Proteins in monospecies biofilms of Aggregatibacter aphrophilus strain CCUG 11575 [1-394 of 1579]

Aggregatibacter aphrophilus is a commensal Gram-negative bacterium of the oral cavity; strain CCUG 11575 was originally isolated from a brain abscess. Here it was grown alone as a biofilm and its whole protein content was measured. Like other strains of the species, it encodes a type VI secretion system, a contact-dependent weapon whose tube is built from the protein Hcp.

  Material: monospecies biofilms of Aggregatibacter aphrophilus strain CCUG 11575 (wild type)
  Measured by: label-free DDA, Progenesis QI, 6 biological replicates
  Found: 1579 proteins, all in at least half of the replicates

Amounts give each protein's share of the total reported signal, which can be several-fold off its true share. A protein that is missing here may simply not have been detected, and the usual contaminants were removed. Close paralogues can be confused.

gene,accession,protein,amount (ppm)
ompA,A0A3M6PBX5,Outer membrane protein A,140000
tufA_2,A0A0K1MZV9,Elongation factor Tu,100000
DOL88_09460,A0A0K1N2F5,TonB-dependent receptor,28000
DOL88_09665,A0A448F779,HU family DNA-binding protein,26000
hel,A0A0K1N5X1,"5'-nucleotidase, lipoprotein e(P4) family",25000
hcpA,A0A0K1N0I1,Secreted protein hcp,25000
DOL88_02485,A0A3M6PGZ1,Porin,20000
pal,A0A3M6NGQ2,Peptidoglycan-associated protein,18000
DOL88_04775,A0A3M6P832,Iron ABC transporter substrate-binding protein,16000
eno,A0A3M6NQU6,Enolase,14000
rplL,A0A3M6NQR9,50S ribosomal protein L7/L12,12000
DOL88_09225,A0A336N8S0,Glutathione peroxidase,12000
DOL88_04535,A0A3M6P8Y3,Phospho-sugar mutase,11000
gap,A0A3M6PFN9,Glyceraldehyde-3-phosphate dehydrogenase,11000
uspA,A0A0K1N0F1,Universal stress protein,10000
DOL88_06755,A0A3S4RI91,Outer membrane protein assembly factor BamE,9700
DOL88_06490,A0A3M6P4Y3,Ferritin,9600
DOL88_05325,A0A3S4PT53,Class B acid phosphatase,9400
DOL88_05005,A0A3M6P6R0,Putrescine-binding periplasmic protein,8400
DOL88_06485,A0A3M6P4U3,Ferritin,7900
DPV99_11135,A0A369Z5S0,Preprotein translocase,7600
grcA,A0A3M6P761,Autonomous glycyl radical cofactor,7400
DOL88_00665,A0A3M6PLN7,Lipoprotein HlpB,7300
DOL88_02590,A0A3M6PFK1,NAD-dependent malic enzyme,7000
pflB,A0A448F875,Formate C-acetyltransferase,6600
DOL88_10375,A0A3M6NLW3,Superoxide dismutase,6500
pckA,A0A336N4S0,Phosphoenolpyruvate carboxykinase (ATP),6300
DPV99_02640,A0A369ZFF4,DUF1508 domain-containing protein,6200
aceE,A0A336N6Y0,Pyruvate dehydrogenase E1 component,6100
DOL88_11075,A0A3M6NIB8,Superoxide dismutase,5500
rplJ,A0A3M6NQR8,50S ribosomal protein L10,5500
NCTC5908_00818,A0A336N3X6,Uncharacterized protein conserved in bacteria with a cystatin-like fold,4800
DOL88_00135,A0A336N551,Late embryogenesis abundant protein,4300
acpP,A0A0K1N0G2,Acyl carrier protein,4200
DOL88_03950,A0A448F7G6,Iron transporter,4100
ackA,A0A336N4T0,Acetate kinase,3600
DOL88_05150,A0A3M6P6X5,UPF0319 protein DOL88_05150,3500
mdh,A0A3M6NSB0,Malate dehydrogenase,3400
DOL88_07725,A0A3M6P1W0,Bifunctional protein PutA,3300
raiA,A0A3M6PFE0,Ribosome-associated translation inhibitor RaiA,3300
rpsJ,A0A0K1N204,30S ribosomal protein S10,3300
DOL88_07405,A0A3M6P248,OmpH family outer membrane protein,3200
tpiA,A0A336N8Q2,Triosephosphate isomerase,3100
dnaK,A0A3M6PP17,Chaperone protein DnaK,3100
tssB,A0A3M6NQM7,Type VI secretion system contractile sheath small subunit,3100
DOL88_04225,A0A3M6PDQ0,Adhesin,3000
DOL88_04470,A0A448FBJ1,2-aminoethylphosphonate ABC transporter substrate-binding protein,3000
NCTC5908_01953,A0A0K1N2K6,Competence protein ComEA helix-hairpin-helix repeat region,3000
fusA,A0A3M6P253,Elongation factor G,2900
aceF,A0A3M6PDC1,Acetyltransferase component of pyruvate dehydrogenase complex,2900
glgC,A0A3M6PNR0,Glucose-1-phosphate adenylyltransferase,2800
dapA,A0A336N796,4-hydroxy-tetrahydrodipicolinate synthase,2800
gpmA,A0A3M6P7V6,"2,3-bisphosphoglycerate-dependent phosphoglycerate mutase",2800
lpdA,A0A336N872,Dihydrolipoyl dehydrogenase,2800
rpsE,A0A0K1N2D9,30S ribosomal protein S5,2600
rplM,A0A0K1N4X4,50S ribosomal protein L13,2600
deoD,A0A3M6PGP4,Purine nucleoside phosphorylase DeoD-type,2400
DOL88_00820,A0A3M6PN67,DUF4198 domain-containing protein,2400
rplX,A0A336NBN4,50S ribosomal protein L24,2300
DOL88_01355,A0A3M6PJ54,30S ribosomal protein S1,2300
rplB,A0A336N8Z5,50S ribosomal protein L2,2300
rpsB,A0A3S4RGD1,30S ribosomal protein S2,2200
atpA,A0A3M6NRV5,ATP synthase subunit alpha,2200
fumC,A0A336N1W3,Fumarate hydratase class II,2200
tssC,A0A0K1N1M6,Type VI secretion system contractile sheath large subunit,2100
DOL88_01545,A0A448F9K2,Putrescine-binding periplasmic protein,2100
DOL88_11495,A0A3M6NGS6,Oligopeptide ABC transporter substrate-binding protein OppA,2100
DOL88_05395,A0A336N746,Phosphate acetyltransferase,2000
groL,A0A336NDP1,60 kDa chaperonin,2000
atpD,A0A336N9C3,ATP synthase subunit beta,2000
DOL88_07745,A0A3S4U135,Fumarate reductase flavoprotein subunit,2000
rpoA,A0A0K1N229,DNA-directed RNA polymerase subunit alpha,1900
DOL88_04920,A0A3M6P6W3,Beta-ketoacyl-ACP synthase I,1900
tpl,A0A3M6NM11,Tyrosine phenol-lyase,1900
DPV99_05195,A0A448F8B9,NADP-dependent malic enzyme,1900
DOL88_01615,A0A336NIW7,Peptidyl-prolyl cis-trans isomerase,1900
DOL88_03635,A0A3S4RIG7,DNA-binding protein,1800
rplA,A0A3M6NQQ9,50S ribosomal protein L1,1800
cysK,A0A3M6PGS8,Cysteine synthase,1800
DOL88_05110,A0A3M6P6L4,DUF1043 family protein,1800
rpsF,A0A0K1N0M9,30S ribosomal protein S6,1800
DOL88_07570,A0A3M6P234,ABC transporter substrate-binding protein,1800
rpsC,A0A0K1N1A1,30S ribosomal protein S3,1800
DOL88_11370,A0A336N425,Excinuclease ABC subunit A,1700
rplF,A0A0K1N1A8,50S ribosomal protein L6,1700
rpsL,A0A0K1MZV5,30S ribosomal protein S12,1700
tig,A0A3M6NM23,Trigger factor,1700
ribH,A0A3M6PLD6,"6,7-dimethyl-8-ribityllumazine synthase",1700
citE,A0A336N7U0,Citrate (pro-3S)-lyase subunit beta,1700
crr,A0A0K1N438,Glucose-specific phosphotransferase enzyme IIA component,1600
DOL88_04940,A0A3M6P6V8,D-galactose-binding periplasmic protein,1600
DOL88_04980,A0A336N2L6,UPF0265 protein DOL88_04980,1600
DOL88_02040,A0A336N753,Glycerophosphodiester phosphodiesterase,1600
rplQ,A0A0K1N1B7,50S ribosomal protein L17,1600
pyk,A0A3M6P4T5,Pyruvate kinase,1600
DOL88_09355,A0A336N8W1,Amino acid ABC transporter substrate-binding protein,1600
rpsG,A0A3M6P256,30S ribosomal protein S7,1600
DOL88_02955,A0A3M6PGS2,Fructose-bisphosphate aldolase,1600
ushA,A0A3M6P5P7,Bifunctional UDP-sugar hydrolase/5'-nucleotidase,1500
hldD,A0A3M6PDY2,ADP-L-glycero-D-manno-heptose-6-epimerase,1500
rpoC,A0A336N5D8,DNA-directed RNA polymerase subunit beta',1500
DOL88_05650,A0A3M6P5P0,DNA starvation/stationary phase protection protein,1500
DOL88_02520,A0A3M6PFH3,Alpha/beta hydrolase,1500
DOL88_06705,A0A3M6P2I0,Osmotically-inducible protein OsmY,1500
rplE,A0A0K1N2D4,50S ribosomal protein L5,1400
DOL88_03760,A0A448F7A2,Dihydrolipoyllysine-residue succinyltransferase component of 2-oxoglutarate dehydrogenase complex,1400
DOL88_02830,A0A0K1N071,Excinuclease ABC subunit A,1400
rplS,A0A0K1N1P0,50S ribosomal protein L19,1400
rplV,A0A336NBA6,50S ribosomal protein L22,1400
rpsP,A0A3M6PGY0,30S ribosomal protein S16,1400
NCTC5908_00235,A0A336N379,2-aminoethylphosphonate ABC transporter substrate-binding protein,1400
bamA,A0A3M6P1Z1,Outer membrane protein assembly factor BamA,1400
DOL88_05660,A0A3M6P5K2,TbpB_B_D domain-containing protein,1400
ppa,A0A3M6P219,Inorganic pyrophosphatase,1300
tssJ,A0A3M6NR42,Type VI secretion system lipoprotein TssJ,1300
frr,A0A3S4RG84,Ribosome-recycling factor,1300
rplP,A0A0K1N2C9,50S ribosomal protein L16,1300
DOL88_05905,A0A3M6P5T3,Flp operon protein C,1300
rpsD,A0A0K1N1C4,30S ribosomal protein S4,1300
DOL88_08520,A0A0K1N0R3,RidA family protein,1200
DOL88_01585,A0A3M6PIN8,PAS sensor domain-containing protein,1200
aspA,A0A3M6PGN9,Aspartate ammonia-lyase,1200
rplI,A0A336N3C5,50S ribosomal protein L9,1200
pgi,A0A336N6F5,Glucose-6-phosphate isomerase,1200
atpF,A0A0K1N1M7,ATP synthase subunit b,1200
rplR,A0A0K1N1B1,50S ribosomal protein L18,1200
rplC,A0A369ZBJ5,50S ribosomal protein L3,1100
accB,A0A336N801,Biotin carboxyl carrier protein of acetyl-CoA carboxylase,1100
rpmF,A0A0K1N0G7,50S ribosomal protein L32,1100
adk,A0A369ZB43,Adenylate kinase,1100
ptsH,A0A0K1N4D5,HPr family phosphocarrier protein,1100
trxA,A0A336N518,Thioredoxin,1100
oadA,A0A3S5ECV0,Oxaloacetate decarboxylase subunit alpha,1100
fur,A0A3S4QR42,Ferric uptake regulation protein,1100
gmhA,A0A336N830,Phosphoheptose isomerase,1100
gloA,A0A336N340,Lactoylglutathione lyase,1100
glf,A0A3M6PRD7,UDP-galactopyranose mutase,1100
pgaB,A0A3M6PFB5,"Poly-beta-1,6-N-acetyl-D-glucosamine N-deacetylase PgaB",1100
nrfA,A0A336N8V7,Cytochrome c-552,1100
DOL88_05940,A0A3M6P5U2,NrfG protein,1100
rpsH,A0A336N7H8,30S ribosomal protein S8,1100
DOL88_05300,A0A3M6P6D7,"6-phosphogluconate dehydrogenase, decarboxylating",1000
udp,A0A336N9N4,Uridine phosphorylase,1000
ftsZ,A0A3M6P5R4,Cell division protein FtsZ,1000
pgaA,A0A3M6PFP3,"Poly-beta-1,6 N-acetyl-D-glucosamine export porin PgaA",1000
DOL88_11345,A0A336N4V9,Cytochrome bd-I ubiquinol oxidase subunit CydA,1000
DOL88_01045,A0A3M6PM83,Uncharacterized protein,1000
DOL88_07530,A0A3M6P272,Uncharacterized protein,1000
groS,A0A336N4D6,10 kDa chaperonin,1000
DOL88_07740,A0A369ZIN6,Fumarate reductase iron-sulfur subunit,990
rpoB,A0A3S4PXD8,DNA-directed RNA polymerase subunit beta,970
DOL88_11090,A0A336NAV0,Transglutaminase family protein,970
DOL88_09290,A0A3M6NR39,Aminoacyl-histidine dipeptidase,970
glyS,A0A3M6PKN2,Glycine--tRNA ligase beta subunit,960
pnp,A0A3M6PFF1,Polyribonucleotide nucleotidyltransferase,950
rpsS,A0A0K1N209,30S ribosomal protein S19,930
DOL88_05955,A0A3M6P5S9,Pilus assembly protein,930
recA,A0A0K1N0R4,Protein RecA,900
yidC,A0A3M6NID5,Membrane protein insertase YidC,880
clpB,A0A3M6NQW8,Chaperone protein ClpB,880
DOL88_05920,A0A448F7Y6,Pilus assembly protein,860
DOL88_05470,A0A3M6P5V0,Potassium transporter Trk,850
DOL88_01865,A0A336N706,UPF0234 protein DOL88_01865,850
galU,A0A3M6NQU8,UTP--glucose-1-phosphate uridylyltransferase,840
tal,A0A3M6NRB9,Transaldolase,840
NCTC5906_00556,A0A3S4Q491,Haemagglutinin,840
fabI,A0A0K1N2X2,Enoyl-[acyl-carrier-protein] reductase,840
DOL88_06025,A0A336N8H2,Outer membrane protein P1,840
DOL88_08325,A0A3M6NRZ4,Phosphoenolpyruvate-protein phosphotransferase,820
pntA,A0A3M6P691,NAD(P) transhydrogenase subunit alpha,820
zapB,A0A0K1N1W9,Cell division protein ZapB,810
DOL88_06655,A0A336N9Y1,2-aminoethylphosphonate ABC transporter substrate-binding protein,810
DOL88_10565,A0A448F800,Alpha-2-macroglobulin family protein,810
DOL88_05715,A0A3M6P5P6,DUF533 domain-containing protein,800
rpsK,A0A0K1N2E3,30S ribosomal protein S11,780
rpsM,A0A0K1N1B5,30S ribosomal protein S13,780
nqrA,A0A336N4T2,Na(+)-translocating NADH-quinone reductase subunit A,780
sucC,A0A3M6PFC5,Succinate--CoA ligase,770
DOL88_09690,A0A3M6NQX6,Uncharacterized protein,770
DOL88_05495,A0A448FAC9,NAD(P) transhydrogenase subunit beta,760
fklB,A0A336ND52,Peptidyl-prolyl cis-trans isomerase,760
glyA,A0A336N668,Serine hydroxymethyltransferase,760
metQ,A0A3M6NLZ0,Lipoprotein,750
tsf,A0A3M6P803,Elongation factor Ts,750
qmcA,A0A336N5J6,Protein QmcA,740
tpx,A0A3M6PBZ1,Thiol peroxidase,740
mmsA,A0A3M6P1Y1,Methylmalonate-semialdehyde dehydrogenase (CoA acylating),740
NCTC5908_01708,A0A336N775,Copper chaperone CopZ,730
rplU,A0A0K1N516,50S ribosomal protein L21,730
DPV99_00615,A0A369ZC18,DrsE domain-containing protein,720
DOL88_00765,A0A336N7K7,DUF541 domain-containing protein,720
sodA,A0A336N766,Superoxide dismutase,720
cstA,A0A336N7Q5,Carbon starvation protein A,720
hflK,A0A3M6NM05,Protein HflK,720
thiB,A0A3M6PDM3,Thiamine-binding periplasmic protein,710
DOL88_09045,A0A448FBG3,2-aminoethylphosphonate ABC transporter substrate-binding protein,710
DOL88_01780,A0A3S4TQ60,Peptidoglycan-binding protein LysM,700
ihfA,A0A0K1N3U0,Integration host factor subunit alpha,700
DOL88_09590,A0A3M6NQQ8,Uncharacterized protein,690
rplD,A0A3M6P3W3,50S ribosomal protein L4,670
DOL88_00775,A0A336NHI7,DUF465 domain-containing protein,670
DOL88_00035,A0A336NBH8,DUF945 family protein,670
rpmD,A0A3M6P409,50S ribosomal protein L30,660
DOL88_01125,A0A336N7J9,Ornithine carbamoyltransferase,660
uspE,A0A0K1N3L2,Universal stress protein E homolog,660
DOL88_01190,A0A448F9P3,TonB-dependent receptor,650
grpE,A0A0K1N5L2,Protein GrpE,640
infB,A0A336NBF1,Translation initiation factor IF-2,640
DOL88_00805,A0A3M6PL46,Uncharacterized protein,640
rplK,A0A448F756,50S ribosomal protein L11,630
DOL88_05915,A0A3M6P5Q6,RcpB protein,630
rplN,A0A448F8W5,50S ribosomal protein L14,630
glgB,A0A3M6PML8,"1,4-alpha-glucan branching enzyme GlgB",630
DOL88_00685,A0A3M6PLC1,"Alpha-1,4 glucan phosphorylase",620
rpsR,A0A0K1MZV0,30S ribosomal protein S18,620
hfq,A0A0K1N376,RNA-binding protein Hfq,620
nqrF,A0A3M6PH31,Na(+)-translocating NADH-quinone reductase subunit F,620
clpV,A0A3M6NLY2,Type VI secretion system ATPase TssH,620
NCTC5908_00095,A0A336N2Z6,Lipoprotein,620
DOL88_00490,A0A3M6PNY3,HemX protein,610
DPV99_09495,A0A369Z7P3,Two-component system response regulator NarL,610
accA,A0A0K1N348,Acetyl-coenzyme A carboxylase carboxyl transferase subunit alpha,600
glmM,A0A3M6PRB3,Phosphoglucosamine mutase,590
dapD,A0A0K1N3A8,"2,3,4,5-tetrahydropyridine-2,6-dicarboxylate N-succinyltransferase",590
fabG,A0A3M6P2C1,3-oxoacyl-[acyl-carrier-protein] reductase,590
rpsQ,A0A0K1N214,30S ribosomal protein S17,580
rpsT,A0A369ZDK5,30S ribosomal protein S20,580
tyrS,A0A336N101,Tyrosine--tRNA ligase,580
DOL88_04950,A0A3S4QCE7,Galactose-1-phosphate uridylyltransferase,580
artI_1,A0A336N7P3,ABC transporter arginine-binding protein,570
DOL88_04545,A0A3M6P836,UPF0304 protein DOL88_04545,560
dksA,A0A0K1N402,RNA polymerase-binding transcription factor DksA,560
efp,A0A0K1N255,Elongation factor P,560
serC,A0A3M6P7B9,Phosphoserine aminotransferase,560
DOL88_00965,A0A3M6PJN7,Periplasmic serine endoprotease DegP-like,550
DOL88_07795,A0A3M6P082,Uncharacterized protein,550
DOL88_09095,A0A336N309,DUF945 family protein,540
DOL88_01745,A0A448F8U4,Pyridoxal phosphate-dependent aminotransferase,530
rne,A0A3S4QCK0,Ribonuclease E,520
pyrH,A0A336N7B0,Uridylate kinase,520
DOL88_04590,A0A3M6P7E4,Purine nucleoside phosphoramidase,520
atpG,A0A336NAD3,ATP synthase gamma chain,520
DOL88_08420,A0A0K1N002,Alkylhydroperoxidase AhpD family core domain,510
DOL88_09425,A0A3M6NQY9,Single-stranded DNA-binding protein,510
nusG,A0A3M6NQR2,Transcription termination/antitermination protein NusG,510
dacA,A0A336N3C6,Serine-type D-Ala-D-Ala carboxypeptidase,510
seqA,A0A336N828,Negative modulator of initiation of replication,510
ilvC,A0A369Z8J0,Ketol-acid reductoisomerase (NADP(+)),510
proQ,A0A336NCF7,RNA chaperone ProQ,510
NCTC5908_02740,A0A336N9D5,Putative kinase inhibitor protein,500
DOL88_01010,A0A3M6PLK2,Methionine biosynthesis PLP-dependent protein,490
DOL88_10835,A0A3M6NIH5,O-acetylhomoserine aminocarboxypropyltransferase/cysteine synthase,490
rpe,A0A3M6NRF6,Ribulose-phosphate 3-epimerase,490
DOL88_09930,A0A336N883,Helix-hairpin-helix domain-containing protein,490
rplO,A0A3M6P3R0,50S ribosomal protein L15,490
rpsO,A0A0K1N1Y6,30S ribosomal protein S15,480
guaB,A0A336N5W6,Inosine-5'-monophosphate dehydrogenase,480
manA,A0A3M6P6W2,Mannose-6-phosphate isomerase,480
DOL88_05890,A0A3M6P5R6,Flp family type IVb pilin,480
lpoA,A0A336N9N6,Penicillin-binding protein activator LpoA,480
DOL88_00495,A0A3M6PP41,Heme biosynthesis protein HemY,480
DPV99_09835,A0A369Z516,Anaerobic C4-dicarboxylate transporter,480
lpxA,A0A336N4K1,Acyl-[acyl-carrier-protein]--UDP-N-acetylglucosamine O-acyltransferase,470
hemL,A0A3M6PBQ1,"Glutamate-1-semialdehyde 2,1-aminomutase",470
fabA,A0A336N5S4,3-hydroxydecanoyl-[acyl-carrier-protein] dehydratase,470
DOL88_06395,A0A3M6P518,HlyD family efflux transporter periplasmic adaptor subunit,470
menB,A0A0K1N227,"1,4-dihydroxy-2-naphthoyl-CoA synthase",470
nqrC,A0A336N5X2,Na(+)-translocating NADH-quinone reductase subunit C,470
NCTC5908_02162,A0A336NBC7,Dithiol-disulfide isomerase,460
rpmB,A0A0K1N1J9,50S ribosomal protein L28,460
DOL88_07175,A0A448F7Y3,Anaerobic C4-dicarboxylate transporter,450
DOL88_04250,A0A3M6PDN6,PHB domain-containing protein,450
azoR,A0A3M6P2V6,FMN dependent NADH:quinone oxidoreductase,440
DOL88_11020,A0A3M6NIC1,Anaerobic ribonucleoside-triphosphate reductase,440
pyrF,A0A0K1N2W5,Orotidine 5'-phosphate decarboxylase,440
DOL88_07495,A0A3M6P246,M48 family peptidase,440
ansB,A0A336N6U9,Probable L-asparaginase periplasmic,440
DOL88_01185,A0A336N634,2-hydroxyacid dehydrogenase,430
potA_1,A0A3S4PS61,Spermidine/putrescine import ATP-binding protein PotA,430
secB,A0A3M6NRH8,Protein-export protein SecB,430
DOL88_11080,A0A3M6NID3,Copper chaperone,430
DOL88_02850,A0A3M6PGQ5,Acyl carrier protein,430
DOL88_07225,A0A336N829,SH3 domain-containing protein,430
rpsI,A0A448FAK6,30S ribosomal protein S9,420
rfbD,A0A3S5ECU2,Probable UDP-galactopyranose mutase,420
DPV99_10565,A0A369Z8Y9,Peptidyl-prolyl cis-trans isomerase,420
DOL88_00085,A0A336N7K2,Glycosyl transferase,420
DOL88_10470,A0A3M6NLY0,WD40 repeat domain-containing protein,420
potA,A0A3M6P6V3,Spermidine/putrescine import ATP-binding protein PotA,410
luxS,A0A336N6R5,S-ribosylhomocysteine lyase,410
guaA,A0A336N5Y5,GMP synthase [glutamine-hydrolyzing],410
DOL88_09400,A0A3M6NR07,Type VI secretion system tip protein VgrG,410
glnA,A0A336N6F4,Glutamine synthetase,410
DPV99_09405,A0A336N7H1,Uncharacterized lipoprotein,410
fbpC,A0A3S4Q6F5,Fe(3+) ions import ATP-binding protein FbpC,410
DPV99_10110,A0A448F9W7,C-type lysozyme inhibitor,410
DOL88_08035,A0A3M6NSZ1,DUF4325 domain-containing protein,410
dld,A0A3M6PBQ9,Quinone-dependent D-lactate dehydrogenase,410
folD,A0A3M6PFB3,Bifunctional protein FolD,410
pyrG,A0A336N7W3,CTP synthase,400
DOL88_03170,A0A3M6PE85,YhcH/YjgK/YiaL family protein,400
DOL88_10640,A0A369Z9L8,PTS transporter subunit IICB,400
DOL88_10425,A0A3M6NLW8,Ancillary SecYEG translocon subunit,400
hflC,A0A0K1N2Z6,Protein HflC,400
DOL88_09695,A0A3M6NQT0,DUF853 domain-containing protein,390
DOL88_09080,A0A3M6NRD2,Iron-sulfur cluster repair protein YtfE,390
glgA,A0A3M6PLF5,Glycogen synthase,390
DOL88_08900,A0A3M6NR81,Uncharacterized protein,390
ydjH,A0A336N542,Uncharacterized sugar kinase ydjH,390
emaA,A0A336NGL7,Collagen-binding adhesin autotransporter EmaA,390
DOL88_06880,A0A3M6P2K0,Uncharacterized protein,380
DOL88_10400,A0A336N6K3,Peptidylprolyl isomerase,380
DOL88_06645,A0A3M6P2M0,Ribonucleoside-diphosphate reductase,380
ftsA,A0A0K1N3G5,Cell division protein FtsA,380
thrS,A0A3M6P2H5,Threonine--tRNA ligase,380
DOL88_06425,A0A3M6P4X8,Aminotransferase,370
deoC,A0A336N623,Deoxyribose-phosphate aldolase,370
cpdB,A0A3M6NSH4,"2',3'-cyclic-nucleotide 2'-phosphodiesterase/3'-nucleotidase",370
citF,A0A336N9Z2,Citrate lyase alpha chain,370
mukE,A0A336N735,Chromosome partition protein MukE,370
cspD,A0A3S4QBY6,Cold shock-like protein CspD,360
sucD,A0A3M6PEL9,Succinate--CoA ligase,360
nrdB_2,A0A0K1N3E3,Ribonucleoside-diphosphate reductase,360
DOL88_08910,A0A3M6NR87,Uncharacterized protein,360
DOL88_04705,A0A3M6P6X2,Putative sulfurtransferase YedF,350
DOL88_00505,A0A3M6PLS2,TonB-dependent receptor,350
nrfC,A0A3M6NLT3,Cytochrome c nitrite reductase Fe-S protein,350
NCTC5908_02358,A0A336NBV7,Phosphate transport regulator (Distant homolog of PhoU),340
mreB,A0A369ZFP3,Cell shape-determining protein MreB,340
DOL88_08940,A0A3M6NR67,Uncharacterized protein,340
DOL88_01225,A0A3M6PMA2,DNA helicase,340
rpoD,A0A369ZA09,RNA polymerase sigma factor RpoD,340
ileS,A0A3M6PGQ9,Isoleucine--tRNA ligase,340
DOL88_10110,A0A3S4TPY4,Bifunctional aspartokinase/homoserine dehydrogenase,340
nusA,A0A3S4PZG8,Transcription termination/antitermination protein NusA,330
nfuA,A0A369Z673,Fe/S biogenesis protein NfuA,330
DOL88_04550,A0A3M6P834,VacJ family lipoprotein,330
ihfB,A0A3M6PJG7,Integration host factor subunit beta,330
DOL88_09405,A0A3M6NQY4,Rhodanese-like domain-containing protein,330
DOL88_10810,A0A0K1N0N6,Opacity protein and related surface antigens,330
yiiS,A0A336NGC1,DUF406 family protein,330
gshAB,A0A3M6P5U4,Glutathione biosynthesis bifunctional protein GshAB,330
DOL88_11060,A0A3M6NIC0,Beta sliding clamp,330
arcA,A0A336NCJ7,Dye resistance protein,330
DOL88_05825,A0A3M6P5T2,Arginine ABC transporter substrate-binding protein,320
NCTC5908_02348,A0A336NBU6,Lipoprotein,320
DPV99_03460,A0A369ZIU8,Probable transcriptional regulatory protein DPV99_03460,320
zwf,A0A336ND03,Glucose-6-phosphate 1-dehydrogenase,320
fecB,A0A336NCB0,Fe(3+)-dicitrate ABC transporter substrate-binding protein FecB,320
serS,A0A3M6P245,Serine--tRNA ligase,320
nagK,A0A448F9N7,N-acetyl-D-glucosamine kinase,320
DOL88_10155,A0A3M6NLY1,Polysaccharide pyruvyl transferase,310
grxD,A0A448F7K5,Glutaredoxin,310
atpC,A0A336NCZ0,ATP synthase epsilon chain,310
DOL88_09730,A0A3M6NQT6,DNA-binding response regulator,310
DOL88_05950,A0A3M6P5V4,Pilus assembly protein TadF,310
DOL88_07895,A0A3M6NSP9,Branched-chain-amino-acid aminotransferase,310
DOL88_04425,A0A336N1S5,Iron-sulfur cluster assembly scaffold protein IscU,310
glmS,A0A3M6NQS0,Glutamine--fructose-6-phosphate aminotransferase [isomerizing],310
DOL88_10045,A0A3M6NM00,Opacity-associated protein OapA,300
NCTC5908_00339,A0A336N614,YciI-like protein,300
DPV99_10405,A0A0K1N117,DUF1794 domain-containing protein,300
gltX,A0A3M6NIA8,Glutamate--tRNA ligase,300
pfkA,A0A448F8J5,ATP-dependent 6-phosphofructokinase,300
galE,A0A336N8Z1,UDP-glucose 4-epimerase,300
DOL88_08945,A0A3M6NR60,Uncharacterized protein,300
znuA,A0A336N2K8,High-affinity zinc uptake system protein ZnuA,300
DOL88_04445,A0A336N2I0,Inositol-1-monophosphatase,290
secA,A0A3M6NQZ1,Protein translocase subunit SecA,290
glnS,A0A336N5H9,Glutamine--tRNA ligase,290
arcC,A0A3M6PJS8,Carbamate kinase,290
cas7c,A0A3M6NRS9,Type I-C CRISPR-associated protein Cas7/Csd2,290
DOL88_06935,A0A3M6P293,Peptidyl-prolyl cis-trans isomerase,290
asnS,A0A3M6P4V0,Asparagine--tRNA ligase,290
DOL88_10525,A0A3M6NIJ4,Glutaredoxin 2,290
DOL88_09595,A0A3M6NQQ3,Transporter,290
DOL88_03755,A0A3M6PDI3,Oxoglutarate dehydrogenase (succinyl-transferring),280
iolB,A0A3M6P1P1,5-deoxy-glucuronate isomerase,280
DOL88_03935,A0A0K1N4B3,Iron-sulfur cluster-binding protein,280
fbp,A0A448FC28,"Fructose-1,6-bisphosphatase class 1",280
DOL88_07855,A0A3M6NSX3,LysR family transcriptional regulator,280
DOL88_08605,A0A3M6NRF0,Murein hydrolase activator NlpD,280
rpmC,A0A0K1N1A9,50S ribosomal protein L29,280
iscS,A0A336N1S7,Cysteine desulfurase IscS,270
DOL88_04390,A0A3M6P920,Iron-sulfur cluster carrier protein,270
DOL88_01790,A0A336N6Y3,2-oxoglutarate reductase,270
erpA,A0A0K1N3C2,Iron-sulfur cluster insertion protein ErpA,270
DOL88_09945,A0A336N479,Multifunctional transcriptional regulator/nicotinamide-nucleotide adenylyltransferase/ribosylnicotinamide kinase NadR,270
DOL88_03105,A0A336N3I5,Bifunctional metallophosphatase/5'-nucleotidase,270
tkt,A0A3M6NRB0,Transketolase,270
lolA,A0A336NA94,Outer-membrane lipoprotein carrier protein,270
DOL88_01515,A0A3M6PLG4,Glucose-1-phosphatase,260
DOL88_08685,A0A3M6NRH5,DUF3298 domain-containing protein,260
DOL88_02315,A0A3S4RGR0,DUF413 domain-containing protein,260

Outer membrane protein A, elongation factor Tu, a TonB-dependent receptor and the HU DNA-binding protein are the most abundant, and iron-handling proteins such as ferritins and an iron ABC transporter binding protein rank high. Hcp and the sheath protein TssB are prominent, indicating that the type VI secretion system is expressed in these biofilms.